**Mus musculus Ttl – Tubulin--tyrosine ligase**

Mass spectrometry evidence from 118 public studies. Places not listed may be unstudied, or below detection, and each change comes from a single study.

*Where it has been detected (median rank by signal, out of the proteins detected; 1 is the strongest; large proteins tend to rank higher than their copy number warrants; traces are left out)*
peripheral nerve; no. 950 of 2900 (1 study)
dorsal root ganglion; no. 2000 of 7900 (3 studies, 1700 to 2200)
hippocampal neurons; no. 2500 of 7300 (2 studies, 2300 to 2700)
sciatic nerve; no. 2200 of 5500 (6 studies, 1000 to 2400)
cerebral cortex; no. 2500 of 6800 (7 studies, 1800 to 3900)
MIN6 cells; no. 2700 of 8300 (1 study)
midbrain; no. 2200 of 5100 (1 study)
cortical neurons (Mus musculus with West Nile virus); no. 2200 of 4800 (1 study)
cortical neurons; no. 2600 of 5500 (7 studies, 1500 to 3800)
hippocampus; no. 2900 of 6600 (11 studies, middle half 2800 to 3600)
primary neurons; no. 3500 of 9200 (1 study)
primary myoblasts; no. 2800 of 6000 (1 study)
spinal cord; no. 2200 of 3500 (3 studies, 1900 to 3500)
neuroblastoma tumor; no. 3600 of 8200 (2 studies, 3300 to 3900)
nucleus accumbens; no. 2900 of 5400 (1 study)
spinal cord stem cell cultures; no. 3500 of 7700 (1 study)
striatum; no. 3300 of 6500 (5 studies, 1800 to 4900)
brain; no. 3300 of 6300 (22 studies, middle half 3000 to 4200)
adipose tissue; no. 3400 of 6500 (1 study)
glomeruli; no. 4200 of 9700 (1 study)
brainstem; no. 3000 of 5000 (2 studies, 2100 to 3900)
bone marrow-derived macrophages; no. 3700 of 7200 (2 studies, 3300 to 4100)
late 1-cell embryo; no. 3200 of 5200 (2 studies, 3000 to 3400)
BV-2 cells; no. 4100 of 8100 (1 study)
embryo head; no. 3900 of 7400 (1 study)
brown adipose tissue; no. 3400 of 5300 (3 studies, 3100 to 3600)
MII oocytes; no. 3400 of 5200 (2 studies, 3400 to 3500)
cerebellum; no. 3800 of 6300 (4 studies, 2100 to 4800)
prefrontal cortex; no. 3900 of 6300 (2 studies, 3700 to 4000)
immortalized bone marrow-derived macrophages; no. 4000 of 6300 (1 study)
embryonic fibroblasts; no. 4100 of 6900 (8 studies, middle half 4000 to 4600)
brain endothelial cells; no. 4200 of 7200 (1 study)
thalamus; no. 4700 of 8800 (1 study)
lung; no. 4600 of 8400 (5 studies, 2500 to 6600)
IMG microglial cells; no. 4500 of 8100 (1 study)
subcutaneous white adipose tissue; no. 4200 of 6900 (2 studies, 3400 to 5000)
hypothalamus; no. 4200 of 6600 (2 studies, 3300 to 5000)
ML-1 cells; no. 4500 of 7100 (1 study)
CD8+ T cells; no. 4700 of 7900 (1 study)
epididymal white adipose tissue; no. 4400 of 6700 (2 studies, 4200 to 4700)
MH22a cells; no. 4300 of 6300 (1 study)
C2C12 cells; no. 4700 of 7200 (1 study)
kidney glomerulus; no. 5400 of 8800 (1 study)
pancreas; no. 5200 of 7900 (1 study)
B16-F10 cells; no. 5000 of 7400 (1 study)
thoracic aorta; no. 5200 of 7900 (1 study)
fibroblasts; no. 5400 of 7900 (1 study)

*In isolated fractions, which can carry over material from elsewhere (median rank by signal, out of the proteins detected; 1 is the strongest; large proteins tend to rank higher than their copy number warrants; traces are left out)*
cortical neuron neurites, neurites; no. 1200 of 4500 (1 study)
cerebral cortex, cytosol; no. 2300 of 8200 (1 study)

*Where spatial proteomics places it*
cytoplasm; liver

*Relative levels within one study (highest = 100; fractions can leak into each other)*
blastocyst 100, morula 98, 8-cell embryo 74, late 1-cell embryo 54, down to MII oocytes 41
BV-2 cells 100, microglia 13, cultured microglia 7
dorsal root ganglion 100, sciatic nerve 82, dorsal spinal cord 31, paw skin 20
fractions of neural stem cells: cytosol 100, whole 50, nucleus 16
frontal cortex 100, striatum 80, hippocampus 77, olfactory bulb 65, down to cerebellum 46

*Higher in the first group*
8-cell embryo vs 4-cell embryo, in mouse oocytes and preimplantation embryos: 1.6x (n=3)
low arginine vs normal arginine medium, both with DMSO, in mouse MBEC4 brain microvascular endothelial cells: 1.6x (n=3)
cerulein-induced acute pancreatitis vs sham, in pancreas of mice: 1.6x (n=6)

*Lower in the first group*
TLR9 ligand added vs none, in wild-type B cells stimulated with anti-IgM and anti-CD40, in splenic CD23+ B cells from mice, purified and stimulated in vitro: 1.5x (n=4)
TLR9 ligand added vs none, in Rock1 knockout B cells stimulated with anti-IgM and anti-CD40, in splenic CD23+ B cells from mice, purified and stimulated in vitro: 1.5x (n=4)
diet-induced obesity (high-fat diet) vs normal chow control, in brown adipose tissue of adult male C57BL/6J mice: 2x (n=6)
CYLD-deficient vs wild-type, day 3 of reprogramming, in mouse embryonic fibroblasts and early iPSC colonies during reprogramming with Yamanaka factors: 1.7x (n=3)

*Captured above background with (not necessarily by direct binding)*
TUBA4A pull-down vs GFP alone, in affinity pull-downs from cultured mouse cells: quantified only in TUBA4A bait (n=8)

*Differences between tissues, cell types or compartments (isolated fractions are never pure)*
cerebellum vs frontal cortex, in Mus musculus: 2.1x lower (n=8)
dorsal spinal cord vs dorsal root ganglia, in Mus musculus: 3.1x lower (n=6)
nucleus vs whole cell input, in mouse neural stem cells: 3x lower (n=4)
nucleus vs cytosol, in mouse neural stem cells: 6.2x lower (n=4)